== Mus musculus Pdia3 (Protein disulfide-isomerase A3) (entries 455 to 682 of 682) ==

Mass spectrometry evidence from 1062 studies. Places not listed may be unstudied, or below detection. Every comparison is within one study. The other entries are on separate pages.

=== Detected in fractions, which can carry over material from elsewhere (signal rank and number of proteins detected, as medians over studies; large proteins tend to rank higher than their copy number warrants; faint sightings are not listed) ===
* Melan-a cells, culture medium  rank 56 of 850 (1 study)
* striatum, crude synaptosomes  rank 58 of 830 (1 study)
* embryonic fibroblasts, culture medium  rank 97 of 2300 (2 studies, 81 to 110)
* splenic dendritic cells, plasma membrane  rank 76 of 1400 (1 study)
* brain, synaptic vesicles  rank 120 of 3100 (1 study)
* T-cell blasts, exosomes  rank 120 of 3100 (1 study)
* cortical neuron soma, soma  rank 160 of 5800 (1 study)
* liver, mitochondria  rank 92 of 1800 (8 studies, middle half 44 to 100)
* kidney, integral membranes  rank 91 of 1700 (1 study)
* embryonic fibroblasts, cytoplasm  rank 99 of 2000 (1 study)
* brain, extracellular vesicles  rank 92 of 1700 (4 studies, 26 to 190)
* retina outer nuclear layer, outer nuclear layer  rank 130 of 3200 (1 study)
* C2C12 myotubes, culture medium  rank 82 of 1200 (1 study)
* reprogrammed hepatocytes, culture medium  rank 97 of 1700 (1 study)
* kidney tubular epithelial cells, mitochondria  rank 89 of 1400 (1 study)
* bone marrow neutrophils, neutrophil extracellular traps  rank 160 of 4600 (1 study)
* mesothelial cells, cytosol  rank 160 of 4200 (1 study)
* cerebral cortex, synaptoneurosomes  rank 180 of 5500 (2 studies)
* liver, membranes  rank 140 of 3500 (1 study)
* blood plasma, extracellular vesicles  rank 97 of 1500 (3 studies, 96 to 500)
* lung, integral membranes  rank 120 of 2200 (1 study)
* retina, membranes  rank 160 of 4200 (1 study)
* cortical neurons, axons  rank 85 of 1100 (1 study)
* mouse embryonic fibroblasts, extracellular vesicles  rank 51 of 380 (1 study)
* retina photoreceptor segments, photoreceptor segments  rank 140 of 3000 (1 study)
* bronchoalveolar lavage fluid, extracellular vesicles  rank 49 of 330 (1 study)
* liver, extracellular vesicles  rank 100 of 1400 (1 study)
* M1 myeloid leukemia cells, cell surface  rank 78 of 800 (1 study)
* embryonic stem cells, cell surface  rank 88 of 1000 (1 study)
* 4T1 cells, extracellular vesicles  rank 92 of 1100 (1 study)
* bone marrow neutrophils, neutrophil extracellular traps (Mus musculus with SFTS virus)  rank 180 of 4200 (1 study)
* SCLC cells, extracellular vesicles  rank 140 of 2300 (1 study)
* brain, nucleus  rank 160 of 3100 (1 study)
* embryonic fibroblasts, cell surface  rank 91 of 970 (2 studies, 58 to 120)
* brown adipocytes, mitochondria  rank 170 of 3200 (1 study)
* urinary bladder, integral membranes  rank 140 of 1800 (1 study)
* cerebral cortex, synaptosomes  rank 250 of 6400 (2 studies, 110 to 400)
* hippocampus, FACS-sorted mossy fiber synaptosomes  rank 160 of 2400 (1 study)
* embryonic stem cells, nuclear extract  rank 180 of 3200 (2 studies, 170 to 190)
* spleen, integral membranes  rank 150 of 2200 (1 study)
* brain, membranes  rank 200 of 3700 (4 studies, 56 to 430)
* cerebellar neurons, axons  rank 110 of 1100 (1 study)
* gastrocnemius muscle, soluble fraction  rank 220 of 4300 (1 study)
* stem cells, chromatin  rank 230 of 4300 (1 study)
* mast cell intracellular traps, secretome  rank 73 of 440 (1 study)
* tail tendon, soluble fraction  rank 180 of 2600 (1 study)
* Engelbreth-Holm-Swarm sarcoma, extracellular matrix  rank 140 of 1600 (1 study)
* hepatocytes, culture medium  rank 140 of 1400 (1 study)
* 4T1 cells, big extracellular vesicles  rank 94 of 620 (1 study)
* hippocampus, synaptosomes  rank 250 of 3900 (6 studies, 60 to 390)
* heart left ventricle, soluble fraction  rank 240 of 3800 (1 study)
* MC3T3-E1 osteoblasts, extracellular vesicles  rank 100 of 650 (1 study)
* pancreatic cancer cells, cell surface  rank 98 of 590 (1 study)
* hippocampus, synaptic membranes  rank 220 of 2900 (1 study)
* cerebellum, synaptic membranes  rank 220 of 3000 (1 study)
* dermal microvascular endothelial cells, extracellular vesicles  rank 240 of 3300 (1 study)
* skeletal muscle, cytosol  rank 160 of 1500 (1 study)
* mast cells, secretome  rank 79 of 340 (1 study)
* prefrontal cortex, synaptic membranes  rank 240 of 3100 (1 study)
* T-cell blasts, T-cell immunological synaptosomes  rank 250 of 3300 (1 study)
* cerebral cortex, synaptic membranes  rank 150 of 1100 (1 study)
* MC3T3-E1 cells, matrix vesicles  rank 180 of 1600 (1 study)
* triceps brachii muscle, soluble fraction  rank 120 of 720 (1 study)
* heart, membranes  rank 290 of 3800 (2 studies, 210 to 380)
* COPI vesicles  rank 120 of 560 (1 study)
* brain, synaptosomes  rank 210 of 1800 (1 study)
* cerebral cortex, cytosol  rank 460 of 8200 (1 study)
* cytotoxic T cells, culture medium  rank 170 of 1000 (1 study)
* intestine, integral membranes  rank 230 of 1900 (1 study)
* forebrain, integral membranes  rank 230 of 1900 (1 study)
* hippocampus, P2 membrane fraction  rank 280 of 2900 (1 study)
* synaptosomes  rank 260 of 2300 (2 studies, 230 to 280)
* striatum synaptosomes, synaptosomes  rank 270 of 2500 (1 study)
* cortical neuron neurites, neurites  rank 370 of 4500 (1 study)
* brain, mitochondria  rank 270 of 2400 (3 studies, 180 to 350)
* hippocampus, cytosol  rank 490 of 7800 (1 study)
* spinal cord, insoluble fraction  rank 340 of 3800 (1 study)
* brown adipose tissue, mitochondria  rank 200 of 1300 (4 studies, 130 to 340)
* striatum, extracellular vesicles  rank 160 of 790 (1 study)
* cortical neurons, membranes  rank 250 of 1900 (1 study)
* skeletal muscle, soluble fraction  rank 320 of 3100 (1 study)
* striatum, synaptosomes  rank 380 of 4300 (2 studies, 200 to 570)
* MC38 cells, culture medium  rank 250 of 1800 (1 study)
* bone marrow, cytoplasm  rank 510 of 7300 (1 study)
* B16-F10 cells, extracellular vesicles  rank 240 of 1400 (2 studies, 200 to 270)
* brain, amyloid plaques  rank 160 of 610 (1 study)
* bone marrow-derived macrophages, extracellular vesicles  rank 190 of 830 (1 study)
* heart, mitochondria  rank 270 of 1500 (6 studies, 200 to 370)
* heart, integral membranes  rank 230 of 1100 (1 study)
* early differentiated embryonic stem cells, chromatin  rank 470 of 4200 (1 study)
* cerebral cortex, synaptic fraction  rank 300 of 1700 (1 study)
* tail tendon, high salt/SDS extract  rank 250 of 1100 (1 study)
* brain and spinal cord, myelin  rank 500 of 4400 (1 study)
* kidney, mitochondria  rank 300 of 1600 (1 study)
* brain, myelin  rank 300 of 1600 (1 study)
* small intestine, extracellular vesicles  rank 230 of 900 (1 study)
* prostate dorsolateral lobe, extracellular matrix  rank 270 of 1200 (1 study)
* embryonic stem cells, nucleus  rank 530 of 4200 (3 studies, 120 to 860)
* epiblast stem cells, chromatin  rank 520 of 4000 (1 study)
* embryonic fibroblasts, chromatin gradient fraction 4  rank 370 of 1900 (1 study)
* embryonic stem cells, acid-extracted histones  rank 300 of 1200 (1 study)
* skeletal muscle, integral membranes  rank 290 of 1100 (1 study)
* cytotoxic T cells, extracellular vesicles  rank 360 of 1500 (1 study)
* B16-F1 cells, extracellular vesicles  rank 350 of 1500 (1 study)
* brain endothelial cells, extracellular vesicles  rank 650 of 4900 (1 study)
* striatum, synaptic membranes  rank 520 of 2700 (2 studies, 440 to 600)
* cultured cancer cell lines, extracellular vesicles  rank 370 of 1400 (1 study)
* B16-F1R2 cells, extracellular vesicles  rank 400 of 1500 (1 study)
* embryonic fibroblasts, chromatin gradient fraction 2  rank 460 of 1900 (1 study)
* C2C12 cells, nucleus  rank 860 of 5800 (1 study)
* pachytene/diplotene/diakinesis spermatocytes, chromatin  rank 550 of 2000 (1 study)
* pluripotent stem cells, chromatin  rank 960 of 5600 (1 study)
* embryonic stem cells, mitotic chromosomes  rank 730 of 3100 (1 study)
* embryonic stem cells, chromatin  rank 1000 of 4200 (3 studies, 880 to 1500)

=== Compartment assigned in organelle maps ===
* endoplasmic reticulum  cortical neurons, primary neurons, kidney, liver, tibialis anterior muscle
* endoplasmic reticulum and golgi apparatus  E14TG2a cells

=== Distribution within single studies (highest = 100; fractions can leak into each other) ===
* metaphase II oocytes 100, germinal vesicle oocytes 96, 1-cell embryo 90, 2-cell embryo 68, down to morula 10
* liver 100, kidney 51, brain 30
* lung 100, kidney 43, spleen 41, thymus 32
* late 1-cell embryo 100, MII oocytes 96, late 2-cell embryo 80, 4-cell embryo 75, down to blastocyst 14
* liver nucleus 100, brain nucleus 63, liver pericentric heterochromatin 2, brain pericentric heterochromatin 1
* tendon 100, muscle-tendon junction 48, skeletal muscle 34
* liver 100, kidney 61, brain 35
* liver 100, large intestine 84, small intestine 55, subcutaneous white adipose tissue 52, down to skeletal muscle 17
* dorsal root ganglion 100, sciatic nerve 62, paw skin 41, dorsal spinal cord 37
* fractions of 4T1 cells: motile vesicles 100, blebbisomes 16, 2800 g pellet 13, large extracellular vesicles 6, down to small extracellular vesicles 1

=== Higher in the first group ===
* obese vs lean mice, ultracentrifugation-isolated AdEVs — adipocyte-derived extracellular vesicles from epididymal white adipose tissue of male C57BL/6J mice, isolated by ultracentrifugation — 1.7-fold (n=4)
* angiotensin II infusion vs saline — aorta segments of adult male Apoe-/- mice — 1.6-fold (n=48)
* high-fat diet vs regular chow diet, 6 months — aorta of Ldlr-deficient mice — 1.5-fold (n=4)
* LPS and IL-4 (24 h) vs naive — CD19+ B cells sorted from lymph nodes of adult C57BL/6 mice — 1.6-fold (n=3)
* anti-CD40 + IL-4 (40 h) vs naive — B cells purified from lymph nodes of adult C57BL/6 mice — 1.7-fold (n=3)
* anti-IgM + anti-CD40 + IL-4 (40 h) vs naive — B cells purified from lymph nodes of adult C57BL/6 mice — 1.5-fold (n=3)
* Candida albicans infection (5 days) vs PBS injection — flow-sorted bone marrow neutrophils of adult mice — 1.6-fold (n=3)
* AICAR (0.5 mM, 6 h) vs untreated — conditioned serum-free medium of differentiated C2C12 myotubes — 2.3-fold (n=5)
* unstable plaque vs healthy plaque-free artery — carotid artery and aortic vessel segments of ApoE-/- C57BL/6J mice on a high-fat diet after tandem stenosis surgery — 1.6-fold (n=8)
* neonatal vs normal-hearing adult — cochleae of male BALB/c mice vs cochleae of adult male BALB/c mice — 1.6-fold (n=3)
* lysolecithin lesion at 7 dpi vs no injection — corpus callosum of mice — 1.7-fold (n=4)
* lysolecithin lesion at 14 dpi vs no injection — corpus callosum of mice — 1.6-fold (n=5)
* CYLD-deficient vs wild-type, day 3 of reprogramming — mouse embryonic fibroblasts and early iPSC colonies during reprogramming with Yamanaka factors — 1.7-fold (n=3)
* CYLD-deficient vs wild-type, day 4 of reprogramming — mouse embryonic fibroblasts and early iPSC colonies during reprogramming with Yamanaka factors — 1.6-fold (n=3)
* Dmxl1 and Dmxl2 double knockout vs control sgRNA — conditioned Opti-MEM medium (secretome) of doxycycline-induced Cas9 mouse embryonic fibroblasts — 3-fold (n=5)
* 4 weeks high-fat diet then 4 weeks chow vs 8 weeks regular chow — epididymal visceral white adipose tissue of mice — 1.8-fold (n=5)
* microgravity vs artificial 1 g, both during spaceflight — femoral diaphysis of C57BL/6J mice flown on the International Space Station — 2-fold (n=5)
* heterozygous Chchd10 mutant knock-in vs wild type — heart tissue of mice — 1.7-fold (n=4)
* AAV wild-type Rbm20 vs PBS, in wild-type mice — hearts of mice — 1.5-fold (n=4)
* desmin knock-out vs wild type — left ventricular cardiac tissue of six-month-old mice — 1.5-fold (n=5)
* wild-type Citrobacter rodentium infection vs uninfected — intestinal epithelial cells isolated from the colon of mice — 1.5-fold (n=2)
* differentiated enterocyte-like state (Wnt inhibition with IWP-2) vs crypt-like state (Wnt stimulation with CHIR99021) — culture medium of mini-gut organoids grown from mouse Lgr5+ intestinal stem cells — 1.8-fold (n=2)
* DEN-induced tumor vs saline-treated liver — mitochondria isolated from liver of adult C3H/HeJ mice — 2.1-fold (n=8)
* DEN-induced tumor vs nontumor tissue of DEN-treated mice — mitochondria isolated from liver of adult C3H/HeJ mice — 2.1-fold (n=9)
* Apc/Smad4 intestinal cancer cachexia vs wild-type littermates, males — liver of C57BL/6N-background mice — 1.4-fold (n=2)
* SEKI melanoma xenograft cachexia vs tumour-free controls, females — liver of BALB/c nude mice — 1.3-fold (n=2)
* hepatocyte Tsc1 knockout with RagA GTP vs wild type — livers of adult female mice after 24 h fasting — 1.3-fold (n=4)
* high-fat diet with ethanol in drinking water vs untreated — peptidisc membrane protein library from liver of mice — 2.7-fold (n=3)
* hepatocyte-specific Atg7 knockout vs control — cytoplasmic fraction of livers from 3-month-old C57BL/6 mice — 1.6-fold
* IL-4 vs untreated — cultured primary mouse mast cells — 2-fold (n=4)
* IgE and IL-4 vs untreated — cultured primary mouse mast cells — 2.4-fold (n=4)
* IL-4 and IL-33 vs untreated — cultured primary mouse mast cells — 2.1-fold (n=4)
* IgE, IL-4 and IL-33 vs untreated — cultured primary mouse mast cells — 2-fold (n=4)
* day 21 vs day 7 of osteogenic differentiation — matrix vesicles isolated from extracellular matrix of MC3T3-E1 mouse osteoblast cultures — 2-fold (n=3)
* postnatal day 5 vs day 2 — oocytes isolated from mouse ovaries — 3.8-fold (n=6)
* beta-cell Atg7 knockout vs littermate control — islets of Langerhans from young adult mice — 2.1-fold (n=3)
* Pkp2 conditional knockout vs control — right ventricle of mice — 2-fold (n=5)
* smooth muscle-specific LRP1 knockout vs wild type — superior mesenteric artery of 14-week-old mice — 1.9-fold (n=4)
* female vs male, in aged mice — tear fluid of C57BL/6 mice — 2.1-fold (n=9)

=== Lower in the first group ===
* 8-cell embryo vs 4-cell embryo — mouse oocytes and preimplantation embryos — 2.6-fold (n=3)
* trametinib plus nintedanib (3 days) vs untreated — secreted proteins in concentrated culture supernatant of mouse 9091 pancreatic cancer cells — 2.2-fold (n=3)
* blastocyst vs full-grown oocyte — blastocysts from C57BL/6J female x PWK/PhJ male mice, cultured in vitro from 8-cell embryos vs full-grown oocytes of C57BL/6J female mice — 7.5-fold (n=2)
* FOXO inhibitor vs none, both with L-carnitine under mTOR inhibitor for 5 days — single pre-implantation mouse embryos — 1.5-fold (n=5)
* H. pylori gavage (4 weeks) vs water gavage — serum of mice — 1.5-fold (n=6)
* Compound 27 Elovl1 inhibitor (7 days) vs vehicle — membrane fraction of bone marrow cells from INR leukemic mice co-cultured with bone marrow endothelial cells — 4-fold (n=3)
* aged vs postnatal day 25 — brain of mice — 2-fold (n=3)
* 18 months vs 3 months of age, A30P transgenic — cerebrospinal fluid of mice — 1.9-fold (n=6)
* day 3 vs day 0 of reprogramming, wild-type — mouse embryonic fibroblasts and early iPSC colonies during reprogramming with Yamanaka factors — 1.6-fold (n=3)
* Lrpprc knockout vs control at 7 weeks of age — Percoll-purified mitochondria from hearts of mice — 1.8-fold (n=4)
* postnatal day 30 vs postnatal day 1, wild type — whole lenses of postnatal day 30 C57BL/6J mice vs whole lenses of postnatal day 1 C57BL/6J mice — 2.1-fold (n=3)
* liver-specific Lonp1 knockout vs wild type — liver of mice — 2-fold (n=3)
* Lrrc58 knockdown vs scramble shRNA — liver of adult male C57BL/6J mice — 1.7-fold (n=7)
* 32 °C vs 37 °C, both in 350 mOsm/l medium — quiescent primary lung fibroblasts from mice, grown to confluence in culture — 1.5-fold (n=2)
* lean-mouse adipocyte EVs (ultracentrifugation) vs vehicle — SILAC heavy-labelled mouse MIN6 insulinoma cells — 1.5-fold (n=4)
* 4F mini-oocytes (day 21) vs in vivo fully grown oocytes — oocyte-like cells (mini-oocytes) induced in culture from mouse embryonic stem cells vs fully grown oocytes collected from ovaries of mice — 3.8-fold (n=3)
* 8F mini-oocytes (day 21) vs in vivo fully grown oocytes — oocyte-like cells (mini-oocytes) induced in culture from mouse embryonic stem cells vs fully grown oocytes collected from ovaries of mice — 3-fold (n=3)
* morula vs 8-cell embryo — mouse oocytes and pre-implantation embryos, zona pellucida removed — 2.7-fold (n=2)
* Mettl9 knockout vs wild type — neural stem cells differentiated in culture from mouse E14 embryonic stem cells — 1.5-fold (n=3)
* DMXAA (4 h) vs DMSO — serum-free conditioned medium of mouse RAW264.7 macrophage cells — 1.8-fold (n=3)
* Mycobacterium abscessus infection vs uninfected — microvesicles isolated from culture medium of mouse RAW 264.7 macrophages — 1.9-fold (n=3)

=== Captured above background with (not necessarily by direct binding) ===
* FZD4-BioID pull-down vs GFP-BioID pull-down — streptavidin pull-downs of V5-FZD4-BioID from mouse bEnd.3 brain endothelial cells vs streptavidin pull-downs of GFP-BioID from mouse bEnd.3 brain endothelial cells — 3.7-fold (n=2)
* AP-2 alpha immunoprecipitation vs control IgG immunoprecipitation — anti-AP-2 alpha and control IgG immunoprecipitates from cerebellum of 8-week-old wild-type mice — quantified only in AP-2 alpha IP (n=4)
* BirA*-Roquin-1 pull-down vs BirA* alone — streptavidin pull-downs of BirA*-fusion proximity labeling in mouse embryonic fibroblasts (MEFs) — 4.8-fold (n=4)
* HDAC1-FLAG pull-down vs control pull-down — anti-FLAG pull-downs from mouse embryonic fibroblasts — 7-fold (n=4)
* TurboID pull-down vs general negative control — TurboID streptavidin pull-downs from mouse embryonic fibroblast cells — 2.4-fold (n=5)
* ADNP2-Avi-3xFLAG pull-down vs untagged control — streptavidin pull-downs from mouse embryonic stem cells — 2.1-fold (n=3)
* anti-Z-AAT immunoprecipitation in PiZ mice vs in wild-type mice — anti-human alpha-1 antitrypsin immunoprecipitates from livers of male C57BL/6J mice — 11-fold (n=4)
* biotin added vs no biotin, after yeast cell uptake — streptavidin pull-downs from mouse MuTuDC dendritic cells expressing TurboID-IRAP — 7.7-fold (n=4)
* APEX2-CCNF biotinylation with biotin-phenol vs without biotin-phenol — streptavidin pull-downs from mouse N2a cells stably expressing myc-APEX2-CCNF — 7.9-fold (n=3)
* B2 SINE 5' fragment RNA pull-down vs biotin-only pull-down — sciatic nerve axoplasm of mice, pulled down with biotinylated RNA — 4.2-fold (n=3)
* B2 SINE 3' fragment RNA pull-down vs biotin-only pull-down — sciatic nerve axoplasm of mice, pulled down with biotinylated RNA — 3.8-fold (n=3)

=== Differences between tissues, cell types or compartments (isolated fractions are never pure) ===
* big EVs vs small EVs — Mus musculus 4T1 cells — 11-fold higher (n=3)
* MoVes vs small EVs — extracellular vesicles from mouse 4T1 breast cancer cells — 110-fold higher (n=3)
* MoVes vs large EVs — extracellular vesicles from mouse 4T1 breast cancer cells — 15-fold higher (n=3)
* pericentric heterochromatin vs whole nuclei, brain — Mus musculus brain — 85-fold lower (n=3)
* brain capillary fraction vs whole brain lysate — Mus musculus — 2.1-fold higher (n=4)
* isolated brain endothelial cells vs full brain tissue — Mus musculus — 3.4-fold higher (n=4)
* secretory progenitors and deep crypt secretory cells vs stem cells — Mus musculus — 2.2-fold higher (n=3)
* tuft cells vs secretory progenitors and deep crypt secretory cells — Mus musculus — 2.4-fold lower (n=3)
* GFP-positive interneurons vs GFP-negative cells, both from sham mice — Mus musculus — 1.5-fold lower (n=6)
* GFP-positive interneurons vs GFP-negative cells, both sham — Mus musculus — 1.9-fold lower (n=6)
* distal vs proximal colon epithelium — Mus musculus — 1.7-fold lower (n=4)
* dorsal spinal cord vs dorsal root ganglia — Mus musculus — 2.6-fold lower (n=6)
* crypt region (Paneth cell-enriched) vs smooth muscle — laser-capture microdissected regions of mouse small intestine — 1.8-fold higher (n=3)
* kidney vs brain — Mus musculus — 1.7-fold higher (n=2)
* abscess vs cortex, 4 days post infection — Mus musculus — 2-fold higher (n=3)
* liver vs kidney — Mus musculus — 1.4-fold higher (n=4)
* liver vs brain — Mus musculus — 3.4-fold higher (n=2)
* pericentric heterochromatin vs whole nuclei, liver — Mus musculus liver — 57-fold lower (n=3)
* liver vs brain — Mus musculus — 2.9-fold higher (n=2)
* lung vs kidney — Mus musculus — 2-fold higher (n=3)
* lung vs liver, ZT7 — Mus musculus nuclear extract — 2.2-fold higher (n=3)
* pDC vs cDC2 — Mus musculus — 1.5-fold higher (n=4)
* epithelial cell-enriched fraction vs whole jejunum tissue — Mus musculus — 1.6-fold higher (n=9)
* TIS vs parental cell lysate — Mus musculus T-cell blasts — 2.2-fold lower (n=3)
* exosomes vs parental cell lysate — Mus musculus T-cell blasts — 1.8-fold higher (n=3)
* exosomes vs parental cell lysate — Mus musculus T-cell blasts — 1.9-fold lower (n=3)
* tendon vs central muscle — soleus muscle of mice, dissected into parts — 2.9-fold higher (n=4)
* tendon vs muscle-tendon junction — soleus muscle of mice, dissected into parts — 2-fold higher (n=4)

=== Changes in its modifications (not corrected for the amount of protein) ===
* S303 phosphorylation (P27773): 450 mOsm/l medium vs 350 mOsm/l control, both at 37 °C — quiescent primary lung fibroblasts from mice, grown to confluence in culture — 1.6-fold lower (n=2)
* S303 phosphorylation (P27773): 32 °C vs 37 °C, both in 350 mOsm/l medium — quiescent primary lung fibroblasts from mice, grown to confluence in culture — 1.6-fold lower (n=2)